# TG 66:4

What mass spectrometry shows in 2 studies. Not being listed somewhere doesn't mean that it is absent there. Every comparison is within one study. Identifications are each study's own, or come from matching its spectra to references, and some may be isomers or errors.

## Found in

inguinal adipose tissue (Mus musculus)  1 study
perigonadal adipose tissue (Mus musculus)  1 study

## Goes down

plasma of female mice with experimental autoimmune encephalomyelitis; lauric acid-rich diet vs normal chow, both with vehicle: 3.1× (n=9)